## SMARCC1 – SWI/SNF related, matrix associated, actin dependent regulator of chromatin subfamily c member 1, Chlorocebus sabaeus [A0A0D9RTW5]

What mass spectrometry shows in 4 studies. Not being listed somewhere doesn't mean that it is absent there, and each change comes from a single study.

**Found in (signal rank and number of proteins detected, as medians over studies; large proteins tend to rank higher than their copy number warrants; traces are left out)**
COS-7 cells | rank 1200 of 7900 (1 study)
Vero E6 cells | rank 1100 of 5100 (2 studies, 520 to 1700)
Vero E6 cells (Chlorocebus sabaeus with Severe acute respiratory syndrome coronavirus 2) | rank 1800 of 4400 (3 studies, 620 to 2100)